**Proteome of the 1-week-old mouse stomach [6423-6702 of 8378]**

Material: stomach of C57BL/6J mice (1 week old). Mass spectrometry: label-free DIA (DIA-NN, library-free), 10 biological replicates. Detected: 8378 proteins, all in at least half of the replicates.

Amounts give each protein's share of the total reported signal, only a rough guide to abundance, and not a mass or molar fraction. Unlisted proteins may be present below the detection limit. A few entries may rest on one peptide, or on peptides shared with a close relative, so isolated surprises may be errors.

| rank | gene | protein | share (ppm) | found in |
| --- | --- | --- | --- | --- |
| 6423 | Vmn1r68 | Vomeronasal type-1 receptor | 5.2 | 5/10 |
| 6424 | Rabl3 | Rab-like protein 3 | 5.2 | 7/10 |
| 6425 | Birc5 | Baculoviral IAP repeat-containing protein 5 | 5.2 | 6/10 |
| 6426 | Tram2 | Translocating chain-associated membrane protein 2 | 5.2 | 5/10 |
| 6427 | Pcdhb14 | Protocadherin beta-14 | 5.2 | 9/10 |
| 6428 | Snx24 | Sorting nexin-24 | 5.2 | 10/10 |
| 6429 | Dgat1 | Diacylglycerol O-acyltransferase 1 | 5.2 | 8/10 |
| 6430 | Plekha1 | Pleckstrin homology domain-containing family A member 1 | 5.2 | 10/10 |
| 6431 | Arfgef3 | Brefeldin A-inhibited guanine nucleotide-exchange protein 3 | 5.2 | 10/10 |
| 6432 | Ndn | Necdin | 5.2 | 9/10 |
| 6433 | Aplf | Aprataxin and PNK-like factor | 5.2 | 10/10 |
| 6434 | Epha1 | Ephrin type-A receptor 1 | 5.2 | 10/10 |
| 6435 | Pank1 | Pantothenate kinase 1 | 5.2 | 10/10 |
| 6436 | Rhoj | Rho-related GTP-binding protein RhoJ | 5.2 | 10/10 |
| 6437 | Timm17a | Mitochondrial import inner membrane translocase subunit Tim17-A | 5.2 | 9/10 |
| 6438 | Morc3 | MORC family CW-type zinc finger protein 3 | 5.2 | 10/10 |
| 6439 | Znf598 | E3 ubiquitin-protein ligase ZNF598 | 5.2 | 10/10 |
| 6440 | Gatb | Glutamyl-tRNA(Gln) amidotransferase subunit B, mitochondrial | 5.2 | 10/10 |
| 6441 | Flrt3 | Leucine-rich repeat transmembrane protein FLRT3 | 5.2 | 10/10 |
| 6442 | Nab1 | NGFI-A-binding protein 1 | 5.1 | 9/10 |
| 6443 | Sugp1 | SURP and G-patch domain-containing protein 1 | 5.1 | 10/10 |
| 6444 | Mrps25 | Small ribosomal subunit protein mS25 | 5.1 | 10/10 |
| 6445 | Phf10 | PHD finger protein 10 | 5.1 | 10/10 |
| 6446 | Arhgap23 | Rho GTPase-activating protein 23 | 5.1 | 10/10 |
| 6447 | Steep1 | STING ER exit protein | 5.1 | 8/10 |
| 6448 | Ahdc1 | Transcription factor Gibbin | 5.1 | 10/10 |
| 6449 | Rufy2 | RUN and FYVE domain-containing protein 2 | 5.1 | 8/10 |
| 6450 | Cd74 | H-2 class II histocompatibility antigen gamma chain | 5.1 | 10/10 |
| 6451 | Nsmce1 | Non-structural maintenance of chromosomes element 1 homolog | 5.1 | 10/10 |
| 6452 | Gdpgp1 | GDP-D-glucose phosphorylase 1 | 5.1 | 10/10 |
| 6453 | Rnf170 | E3 ubiquitin-protein ligase RNF170 | 5.1 | 9/10 |
| 6454 | C5 | Complement C5 | 5.1 | 10/10 |
| 6455 | Uck2 | Uridine-cytidine kinase 2 | 5.1 | 10/10 |
| 6456 | Eya3 | Protein phosphatase EYA3 | 5.1 | 9/10 |
| 6457 | Grid2 | Glutamate receptor ionotropic, delta-2 | 5.1 | 10/10 |
| 6458 | Cpeb4 | Cytoplasmic polyadenylation element-binding protein 4 | 5.1 | 10/10 |
| 6459 | Efs | Embryonal Fyn-associated substrate | 5.1 | 10/10 |
| 6460 | Rnasel | 2-5A-dependent ribonuclease | 5.1 | 10/10 |
| 6461 | Rrad | GTP-binding protein RAD | 5.1 | 9/10 |
| 6462 | Tec | Tyrosine-protein kinase Tec | 5.1 | 5/10 |
| 6463 | Mical2 | [F-actin]-monooxygenase MICAL2 | 5.1 | 10/10 |
| 6464 | Arl6ip6 | ADP-ribosylation factor-like protein 6-interacting protein 6 | 5.1 | 10/10 |
| 6465 | Naa16 | N-alpha-acetyltransferase 16, NatA auxiliary subunit | 5.1 | 10/10 |
| 6466 | Taf6 | Transcription initiation factor TFIID subunit 6 | 5.1 | 10/10 |
| 6467 | Gpr39 | G-protein coupled receptor 39 | 5.1 | 10/10 |
| 6468 | Sorl1 | Sortilin-related receptor | 5.1 | 10/10 |
| 6469 | Tspan4 | Tetraspanin-4 | 5.1 | 6/10 |
| 6470 | Micall2 | MICAL-like protein 2 | 5.1 | 10/10 |
| 6471 | Mark4 | MAP/microtubule affinity-regulating kinase 4 | 5.1 | 8/10 |
| 6472 | Phf6 | PHD finger protein 6 | 5.1 | 10/10 |
| 6473 | Spc24 | Kinetochore protein Spc24 | 5.1 | 9/10 |
| 6474 | Tmem163 | Transmembrane protein 163 | 5.1 | 5/10 |
| 6475 | Upf3b | UPF3 regulator of nonsense transcripts homolog B (yeast) | 5.1 | 10/10 |
| 6476 | Gpcpd1 | Glycerophosphocholine phosphodiesterase GPCPD1 | 5.1 | 10/10 |
| 6477 | Dnah10 | Dynein, axonemal, heavy chain 10 | 5.1 | 7/10 |
| 6478 | Mrm3 | rRNA methyltransferase 3, mitochondrial | 5.1 | 5/10 |
| 6479 | Fam210a | Protein FAM210A | 5.1 | 10/10 |
| 6480 | Zbtb20 | Zinc finger and BTB domain-containing protein 20 | 5.1 | 10/10 |
| 6481 | Traf6 | TNF receptor-associated factor 6 | 5.1 | 10/10 |
| 6482 | Ctdspl2 | CTD small phosphatase-like protein 2 | 5.1 | 10/10 |
| 6483 | Accs | 1-aminocyclopropane-1-carboxylate synthase-like protein 1 | 5.1 | 10/10 |
| 6484 | Mphosph6 | M-phase phosphoprotein 6 | 5.1 | 10/10 |
| 6485 | Prkce | Protein kinase C epsilon type | 5.1 | 10/10 |
| 6486 | Prex1 | Phosphatidylinositol 3,4,5-trisphosphate-dependent Rac exchanger 1 protein | 5.1 | 7/10 |
| 6487 | Mpzl2 | Myelin protein zero-like protein 2 | 5.1 | 10/10 |
| 6488 | Pkhd1 | Fibrocystin | 5.1 | 9/10 |
| 6489 | S100a8 | Protein S100-A8 | 5.1 | 9/10 |
| 6490 | Isca1 | Iron-sulfur cluster assembly 1 homolog, mitochondrial | 5 | 10/10 |
| 6491 | Pop4 | Ribonuclease P protein subunit p29 | 5 | 10/10 |
| 6492 | Azgp1 | Zinc-alpha-2-glycoprotein | 5 | 10/10 |
| 6493 | Zftraf1 | Zinc finger TRAF-type-containing protein 1 | 5 | 10/10 |
| 6494 | Bnip3l | BCL2/adenovirus E1B 19 kDa protein-interacting protein 3-like | 5 | 10/10 |
| 6495 | Cdk19 | Cyclin-dependent kinase 19 | 5 | 10/10 |
| 6496 | Ubac1 | Ubiquitin-associated domain-containing protein 1 | 5 | 10/10 |
| 6497 | Slc27a6 | Long-chain fatty acid transport protein 6 | 5 | 10/10 |
| 6498 | Rerg | Ras-related and estrogen-regulated growth inhibitor | 5 | 10/10 |
| 6499 | Sqstm1 | Sequestosome-1 | 5 | 10/10 |
| 6500 | Ssc5d | Soluble scavenger receptor cysteine-rich domain-containing protein SSC5D | 5 | 10/10 |
| 6501 | Zer1 | Protein zer-1 homolog | 5 | 10/10 |
| 6502 | Traf7 | E3 ubiquitin-protein ligase TRAF7 | 5 | 9/10 |
| 6503 | Pygo2 | Pygopus 2 | 5 | 10/10 |
| 6504 | Ccm2 | Cerebral cavernous malformations protein 2 homolog | 5 | 10/10 |
| 6505 | Cadm4 | Cell adhesion molecule 4 | 5 | 7/10 |
| 6506 | Cyct | Cytochrome c, testis-specific | 5 | 10/10 |
| 6507 | Ttpal | Alpha-tocopherol transfer protein-like | 5 | 7/10 |
| 6508 | Camsap2 | Calmodulin-regulated spectrin-associated protein 2 | 5 | 10/10 |
| 6509 | Malsu1 | Mitochondrial assembly of ribosomal large subunit protein 1 | 5 | 10/10 |
| 6510 | Kat7 | Histone acetyltransferase KAT7 | 5 | 10/10 |
| 6511 | Shpk | Sedoheptulokinase | 5 | 10/10 |
| 6512 | Smarcal1 | SWI/SNF-related matrix-associated actin-dependent regulator of chromatin subfamily A-like protein 1 | 5 | 10/10 |
| 6513 | Spats2 | Spermatogenesis-associated serine-rich protein 2 | 5 | 10/10 |
| 6514 | Il16 | Pro-interleukin-16 | 5 | 10/10 |
| 6515 | Zeb1 | Zinc finger E-box-binding homeobox 1 | 5 | 10/10 |
| 6516 | Ksr1 | Kinase suppressor of Ras 1 | 5 | 10/10 |
| 6517 | Cfap418 | Cilia- and flagella-associated protein 418 | 5 | 9/10 |
| 6518 | Inf2 | Inverted formin-2 | 5 | 9/10 |
| 6519 | Arl5a | ADP-ribosylation factor-like protein 5A | 4.9 | 9/10 |
| 6520 | Tpst1 | Protein-tyrosine sulfotransferase 1 | 4.9 | 10/10 |
| 6521 | Acacb | Acetyl-CoA carboxylase 2 | 4.9 | 10/10 |
| 6522 | Helb | DNA helicase B | 4.9 | 10/10 |
| 6523 | Eif4ebp2 | Eukaryotic translation initiation factor 4E-binding protein 2 | 4.9 | 10/10 |
| 6524 | Tgfbrap1 | Transforming growth factor-beta receptor-associated protein 1 | 4.9 | 10/10 |
| 6525 | Vps8 | Vacuolar protein sorting-associated protein 8 homolog | 4.9 | 10/10 |
| 6526 | Cactin | Splicing factor Cactin | 4.9 | 10/10 |
| 6527 | Atp2b3 | Calcium-transporting ATPase | 4.9 | 9/10 |
| 6528 | Pdp2 | [Pyruvate dehydrogenase [acetyl-transferring]]-phosphatase 2, mitochondrial | 4.9 | 10/10 |
| 6529 | Coa5 | Cytochrome c oxidase assembly factor 5 | 4.9 | 10/10 |
| 6530 | Wdfy4 | WD repeat- and FYVE domain-containing protein 4 | 4.9 | 10/10 |
| 6531 | Rapgef1 | Rap guanine nucleotide exchange factor (GEF) 1 | 4.9 | 10/10 |
| 6532 | Tbc1d24 | TBC1 domain family member 24 | 4.9 | 10/10 |
| 6533 | Kctd15 | BTB/POZ domain-containing protein KCTD15 | 4.9 | 10/10 |
| 6534 | 4930544G11Rik | RIKEN cDNA 4930544G11 gene | 4.9 | 10/10 |
| 6535 | Ss18 | Protein SSXT | 4.9 | 10/10 |
| 6536 | Chst3 | Carbohydrate sulfotransferase 3 | 4.9 | 5/10 |
| 6537 | Mtcl2 | Microtubule cross-linking factor 2 | 4.9 | 10/10 |
| 6538 | Nol6 | Nucleolar protein 6 | 4.9 | 10/10 |
| 6539 | Dnase1l2 | Deoxyribonuclease-1-like 2 | 4.9 | 10/10 |
| 6540 | Gpatch8 | G patch domain-containing protein 8 | 4.9 | 10/10 |
| 6541 | Prr14 | Proline-rich protein 14 | 4.9 | 10/10 |
| 6542 | Man2a2 | Alpha-mannosidase 2x | 4.9 | 10/10 |
| 6543 | Fat4 | Protocadherin Fat 4 | 4.9 | 10/10 |
| 6544 | Imp4 | U3 small nucleolar ribonucleoprotein protein IMP4 | 4.9 | 10/10 |
| 6545 | Adgrg1 | Adhesion G-protein coupled receptor G1 | 4.9 | 9/10 |
| 6546 | Men1 | Menin | 4.9 | 10/10 |
| 6547 | Prkdc | DNA-dependent protein kinase catalytic subunit | 4.9 | 10/10 |
| 6548 | Trim12c | Tripartite motif-containing 12C | 4.9 | 10/10 |
| 6549 | Arhgap6 | Rho GTPase-activating protein 6 | 4.9 | 10/10 |
| 6550 | Clec2d | C-type lectin domain family 2 member D | 4.9 | 10/10 |
| 6551 | Hook1 | Protein Hook homolog 1 | 4.9 | 10/10 |
| 6552 | Trmt6 | tRNA (adenine(58)-N(1))-methyltransferase non-catalytic subunit TRM6 | 4.8 | 10/10 |
| 6553 | Prpf40b | Pre-mRNA-processing factor 40 homolog B | 4.8 | 8/10 |
| 6554 | Gda | Guanine deaminase | 4.8 | 10/10 |
| 6555 | Ccdc186 | Coiled-coil domain-containing protein 186 | 4.8 | 10/10 |
| 6556 | Tcf7 | Transcription factor 7 | 4.8 | 10/10 |
| 6557 | Akt3 | RAC-gamma serine/threonine-protein kinase | 4.8 | 9/10 |
| 6558 | Dcaf13 | DDB1- and CUL4-associated factor 13 | 4.8 | 10/10 |
| 6559 | C2cd5 | C2 domain-containing protein 5 | 4.8 | 10/10 |
| 6560 | Nlgn2 | Neuroligin-2 | 4.8 | 8/10 |
| 6561 | Nfkbia | NF-kappa-B inhibitor alpha | 4.8 | 10/10 |
| 6562 | Prxl2c | Peroxiredoxin-like 2C | 4.8 | 9/10 |
| 6563 | Wdsub1 | WD repeat, SAM and U-box domain-containing protein 1 | 4.8 | 10/10 |
| 6564 | Fhip1b | FHF complex subunit HOOK-interacting protein 1B | 4.8 | 10/10 |
| 6565 | Vmac | Vimentin-type intermediate filament-associated coiled-coil protein | 4.8 | 9/10 |
| 6566 | Gle1 | mRNA export factor GLE1 | 4.8 | 10/10 |
| 6567 | Prpf18 | Pre-mRNA-splicing factor 18 | 4.8 | 10/10 |
| 6568 | Plpp7 | Inactive phospholipid phosphatase 7 | 4.8 | 5/10 |
| 6569 | Dcp1a | mRNA-decapping enzyme 1A | 4.8 | 10/10 |
| 6570 | Plxna2 | Plexin-A2 | 4.8 | 9/10 |
| 6571 | Cxxc1 | CXXC-type zinc finger protein 1 | 4.8 | 10/10 |
| 6572 | Prom1 | Prominin-1 | 4.8 | 10/10 |
| 6573 | Tmod1 | Tropomodulin-1 | 4.8 | 10/10 |
| 6574 | Dock4 | Dedicator of cytokinesis protein 4 | 4.8 | 10/10 |
| 6575 | Ltbp2 | Latent-transforming growth factor beta-binding protein 2 | 4.8 | 9/10 |
| 6576 | Tma16 | Translation machinery-associated protein 16 | 4.8 | 7/10 |
| 6577 | Mrgbp | MRG/MORF4L-binding protein | 4.8 | 10/10 |
| 6578 | Rnd3 | Rho-related GTP-binding protein RhoE | 4.8 | 9/10 |
| 6579 | Ccdc8 | Coiled-coil domain-containing protein 8 homolog | 4.8 | 10/10 |
| 6580 | Jtb | Protein JTB | 4.8 | 10/10 |
| 6581 | Pdgfra | Platelet-derived growth factor receptor alpha | 4.8 | 10/10 |
| 6582 | Pcsk1 | Neuroendocrine convertase 1 | 4.8 | 10/10 |
| 6583 | C2cd2 | C2 domain-containing protein 2 | 4.8 | 10/10 |
| 6584 | Snx13 | Sorting nexin-13 | 4.8 | 9/10 |
| 6585 | Inpp5d | Phosphatidylinositol 3,4,5-trisphosphate 5-phosphatase 1 | 4.8 | 10/10 |
| 6586 | Lipt2 | Octanoyl-[acyl-carrier-protein]:protein N-octanoyltransferase LIPT2, mitochondrial | 4.8 | 9/10 |
| 6587 | Hdac5 | Histone deacetylase 5 | 4.7 | 10/10 |
| 6588 | Med23 | Mediator of RNA polymerase II transcription subunit 23 | 4.7 | 10/10 |
| 6589 | Slc16a3 | Monocarboxylate transporter 4 | 4.7 | 10/10 |
| 6590 | Znf740 | Zinc finger protein 740 | 4.7 | 10/10 |
| 6591 | Crtc3 | CREB-regulated transcription coactivator 3 | 4.7 | 10/10 |
| 6592 | Tlk1 | Serine/threonine-protein kinase tousled-like 1 | 4.7 | 10/10 |
| 6593 | Camk4 | Calcium/calmodulin-dependent protein kinase type IV | 4.7 | 6/10 |
| 6594 | Klf4 | Krueppel-like factor 4 | 4.7 | 10/10 |
| 6595 | Unc119 | Protein unc-119 homolog A | 4.7 | 10/10 |
| 6596 | Dock5 | Dedicator of cytokinesis protein 5 | 4.7 | 10/10 |
| 6597 | Utp25 | U3 small nucleolar RNA-associated protein 25 homolog | 4.7 | 9/10 |
| 6598 | Cnst | Consortin | 4.7 | 10/10 |
| 6599 | Yeats2 | YEATS domain-containing protein 2 | 4.7 | 10/10 |
| 6600 | Snip1 | Smad nuclear-interacting protein 1 | 4.7 | 9/10 |
| 6601 | Zmym3 | Zinc finger MYM-type protein 3 | 4.7 | 10/10 |
| 6602 | Cyp4f16 | Cytochrome P450 CYP4F16 | 4.7 | 10/10 |
| 6603 | Tbc1d8 | TBC1 domain family member 8 | 4.7 | 7/10 |
| 6604 | Tenm4 | Teneurin-4 | 4.7 | 9/10 |
| 6605 | Uri1 | Unconventional prefoldin RPB5 interactor | 4.7 | 10/10 |
| 6606 | Galnt16 | Polypeptide N-acetylgalactosaminyltransferase 16 | 4.7 | 8/10 |
| 6607 | Dclk2 | Serine/threonine-protein kinase DCLK2 | 4.7 | 10/10 |
| 6608 | Crybg3 | Beta/gamma crystallin domain-containing protein 3 | 4.7 | 10/10 |
| 6609 | Klhdc7a | Kelch domain-containing protein 7A | 4.7 | 7/10 |
| 6610 | Cep43 | Centrosomal protein 43 | 4.7 | 8/10 |
| 6611 | Sdad1 | Protein SDA1 homolog | 4.7 | 10/10 |
| 6612 | Ehbp1 | EH domain-binding protein 1 | 4.7 | 10/10 |
| 6613 | Thnsl1 | Threonine synthase-like 1 | 4.7 | 10/10 |
| 6614 | Fiz1 | Flt3-interacting zinc finger protein 1 | 4.7 | 10/10 |
| 6615 | Arap3 | Arf-GAP with Rho-GAP domain, ANK repeat and PH domain-containing protein 3 | 4.7 | 10/10 |
| 6616 | Cradd | Death domain-containing protein CRADD | 4.7 | 8/10 |
| 6617 | Magi3 | Membrane-associated guanylate kinase, WW and PDZ domain-containing protein 3 | 4.7 | 10/10 |
| 6618 | Slc25a42 | Mitochondrial coenzyme A transporter SLC25A42 | 4.7 | 10/10 |
| 6619 | Nipa1 | Magnesium transporter NIPA1 | 4.7 | 9/10 |
| 6620 | Dnaaf9 | Dynein axonemal assembly factor 9 | 4.7 | 6/10 |
| 6621 | Rtf2 | Replication termination factor 2 | 4.7 | 10/10 |
| 6622 | Rreb1 | Ras-responsive element-binding protein 1 | 4.7 | 9/10 |
| 6623 | Fmnl1 | Formin-like protein 1 | 4.7 | 10/10 |
| 6624 | Arhgap42 | Rho GTPase-activating protein 42 | 4.7 | 10/10 |
| 6625 | Tnik | Traf2 and NCK-interacting protein kinase | 4.6 | 9/10 |
| 6626 | Mapk8 | Mitogen-activated protein kinase 8 | 4.6 | 10/10 |
| 6627 | Soat2 | Sterol O-acyltransferase 2 | 4.6 | 6/10 |
| 6628 | Med10 | Mediator of RNA polymerase II transcription subunit 10 | 4.6 | 8/10 |
| 6629 | Il6st | Interleukin-6 receptor subunit beta | 4.6 | 10/10 |
| 6630 | Nme4 | Nucleoside diphosphate kinase, mitochondrial | 4.6 | 10/10 |
| 6631 | Arrdc1 | Arrestin domain-containing protein 1 | 4.6 | 10/10 |
| 6632 | Aqp11 | Aquaporin-11 | 4.6 | 8/10 |
| 6633 | Scn1b | Sodium channel regulatory subunit beta-1 | 4.6 | 8/10 |
| 6634 | Polr3d | DNA-directed RNA polymerase III subunit RPC4 | 4.6 | 10/10 |
| 6635 | Mief1 | Mitochondrial dynamics protein MID51 | 4.6 | 10/10 |
| 6636 | Dgke | Diacylglycerol kinase epsilon | 4.6 | 10/10 |
| 6637 | Il36b | Interleukin-36 beta | 4.6 | 10/10 |
| 6638 | Fcho1 | F-BAR domain only protein 1 | 4.6 | 7/10 |
| 6639 | Igfbp2 | Insulin-like growth factor-binding protein 2 | 4.6 | 10/10 |
| 6640 | Mrm1 | rRNA methyltransferase 1, mitochondrial | 4.6 | 8/10 |
| 6641 | Mak | Serine/threonine-protein kinase MAK | 4.6 | 5/10 |
| 6642 | Slc5a7 | High affinity choline transporter 1 | 4.6 | 8/10 |
| 6643 | Cbll1 | E3 ubiquitin-protein ligase Hakai | 4.6 | 9/10 |
| 6644 | Nsmce4a | Non-structural maintenance of chromosomes element 4 | 4.6 | 10/10 |
| 6645 | Orm1 | Alpha-1-acid glycoprotein 1 | 4.6 | 9/10 |
| 6646 | Tor2a | Torsin-2A | 4.6 | 10/10 |
| 6647 | Trmt1l | tRNA (guanine(27)-N(2))-dimethyltransferase | 4.6 | 10/10 |
| 6648 | Tmem30b | Cell cycle control protein 50B | 4.6 | 10/10 |
| 6649 | Pgap2 | Acyltransferase PGAP2 | 4.6 | 8/10 |
| 6650 | Rel | Proto-oncogene c-Rel | 4.6 | 7/10 |
| 6651 | Tom1l1 | TOM1-like protein 1 | 4.6 | 10/10 |
| 6652 | Chst14 | Carbohydrate sulfotransferase 14 | 4.6 | 10/10 |
| 6653 | Ralgapa1 | Ral GTPase-activating protein subunit alpha-1 | 4.6 | 10/10 |
| 6654 | Smarcad1 | SWI/SNF-related matrix-associated actin-dependent regulator of chromatin subfamily A containing DEAD/H box 1 | 4.6 | 10/10 |
| 6655 | Agpat5 | 1-acyl-sn-glycerol-3-phosphate acyltransferase epsilon | 4.6 | 10/10 |
| 6656 | Dact3 | Dapper homolog 3 | 4.6 | 10/10 |
| 6657 | Wdr81 | WD repeat-containing protein 81 | 4.6 | 10/10 |
| 6658 | Mettl9 | Protein-L-histidine N-pros-methyltransferase | 4.6 | 9/10 |
| 6659 | Senp1 | Sentrin-specific protease 1 | 4.6 | 9/10 |
| 6660 | Stat5a | Signal transducer and activator of transcription 5A | 4.6 | 8/10 |
| 6661 | Fcf1 | rRNA-processing protein FCF1 homolog | 4.6 | 10/10 |
| 6662 | Tpsb2 | Tryptase beta-2 | 4.6 | 10/10 |
| 6663 | Utp14a | U3 small nucleolar RNA-associated protein 14 homolog A | 4.6 | 10/10 |
| 6664 | Hpcal4 | Hippocalcin-like protein 4 | 4.6 | 10/10 |
| 6665 | Tktl1 | Transketolase-like protein 1 | 4.6 | 7/10 |
| 6666 | Smg5 | Nonsense-mediated mRNA decay factor SMG5 | 4.5 | 9/10 |
| 6667 | Dnajc15 | DnaJ homolog subfamily C member 15 | 4.5 | 6/10 |
| 6668 | Nfam1 | NFAT activation molecule 1 | 4.5 | 10/10 |
| 6669 | Sec22a | Vesicle-trafficking protein SEC22a | 4.5 | 10/10 |
| 6670 | Notch2 | Neurogenic locus notch homolog protein 2 | 4.5 | 10/10 |
| 6671 | Cib1 | Calcium and integrin-binding protein 1 | 4.5 | 10/10 |
| 6672 | Mnat1 | CDK-activating kinase assembly factor MAT1 | 4.5 | 10/10 |
| 6673 | Saraf | Store-operated calcium entry-associated regulatory factor | 4.5 | 10/10 |
| 6674 | Smim26 | Gene model 561, (NCBI) | 4.5 | 8/10 |
| 6675 | Q5EBG8 | Uncharacterized protein C1orf50 homolog | 4.5 | 10/10 |
| 6676 | Slc66a3 | Solute carrier family 66 member 3 | 4.5 | 8/10 |
| 6677 | Atxn1 | Ataxin-1 | 4.5 | 9/10 |
| 6678 | Dnlz | DNL-type zinc finger protein | 4.5 | 10/10 |
| 6679 | Zfp384 | Zinc finger protein 384 | 4.5 | 10/10 |
| 6680 | Coil | Coilin | 4.5 | 10/10 |
| 6681 | rp9 | Retinitis pigmentosa 9 protein homolog | 4.5 | 9/10 |
| 6682 | Arhgap32 | Rho GTPase-activating protein 32 | 4.5 | 9/10 |
| 6683 | Zfp13 | Transcriptional repressor Rhit | 4.5 | 10/10 |
| 6684 | Rpap1 | RNA polymerase II-associated protein 1 | 4.5 | 10/10 |
| 6685 | Tpbg | Trophoblast glycoprotein | 4.5 | 10/10 |
| 6686 | Xpo6 | Exportin-6 | 4.5 | 10/10 |
| 6687 | Lrig1 | Leucine-rich repeats and immunoglobulin-like domains protein 1 | 4.5 | 10/10 |
| 6688 | Ighm | Immunoglobulin heavy constant mu | 4.5 | 10/10 |
| 6689 | Gramd4 | GRAM domain-containing protein 4 | 4.5 | 10/10 |
| 6690 | Plcl1 | Inactive phospholipase C-like protein 1 | 4.5 | 10/10 |
| 6691 | Nudt12 | NAD-capped RNA hydrolase NUDT12 | 4.5 | 9/10 |
| 6692 | Slc25a40 | Mitochondrial glutathione transporter SLC25A40 | 4.5 | 10/10 |
| 6693 | Ttc39a | Tetratricopeptide repeat protein 39A | 4.5 | 10/10 |
| 6694 | Kank4 | KN motif and ankyrin repeat domain-containing protein 4 | 4.5 | 10/10 |
| 6695 | Fap | Prolyl endopeptidase FAP | 4.5 | 10/10 |
| 6696 | Adck1 | AarF domain-containing protein kinase 1 | 4.5 | 10/10 |
| 6697 | Khnyn | Protein KHNYN | 4.5 | 10/10 |
| 6698 | Cebpb | CCAAT/enhancer-binding protein beta | 4.5 | 9/10 |
| 6699 | Eps8l3 | Epidermal growth factor receptor kinase substrate 8-like protein 3 | 4.5 | 10/10 |
| 6700 | Wnt5a | Protein Wnt-5a | 4.5 | 10/10 |
| 6701 | Sema3c | Semaphorin-3C | 4.5 | 7/10 |
| 6702 | Itprip | Inositol 1,4,5-trisphosphate receptor-interacting protein | 4.4 | 10/10 |